**Sus scrofa AHNAK2 – PDZ domain-containing protein**

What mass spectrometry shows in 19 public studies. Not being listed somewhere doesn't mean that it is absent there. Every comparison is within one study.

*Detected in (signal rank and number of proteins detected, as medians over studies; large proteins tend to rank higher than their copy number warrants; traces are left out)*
• skeletal muscle	rank 130 of 780 (1 study)
• pancreatic ductal organoids	rank 680 of 8300 (1 study)
• endometrium	rank 550 of 5100 (1 study)
• skeletal muscle	rank 720 of 3000 (1 study)
• caudate nucleus	rank 1100 of 5100 (1 study)
• lung	rank 1200 of 4600 (1 study)
• lung	rank 1500 of 6100 (1 study)
• heart left ventricle	rank 1200 of 3500 (1 study)
• anterior pituitary cells	rank 1600 of 6400 (1 study)
• heart	rank 980 of 2400 (1 study)
• airway leukocytes	rank 1000 of 2400 (1 study)
• vocal fold	rank 1100 of 1600 (1 study)
• fermented sausage (Sus scrofa with Lactococcus lactis)	rank 1200 of 1900 (1 study)
• cerebral cortex	rank 2000 of 4600 (1 study)
• breast	rank 1400 of 2200 (1 study)
• duodenum	rank 1900 of 3500 (1 study)
• lung lower lobe	rank 2000 of 3200 (1 study)
• pancreas	rank 3400 of 6500 (2 studies, 3100 to 3700)

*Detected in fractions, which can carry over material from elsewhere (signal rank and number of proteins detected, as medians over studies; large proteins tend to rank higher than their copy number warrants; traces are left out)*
• kidney, cytosol	rank 370 of 1600 (1 study)

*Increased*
• skeletal muscle (tibialis cranialis) of 3.5-month-old pigs | Duchenne muscular dystrophy model (DMD exon 52 deletion) vs wild type | 4.6-fold (n=3)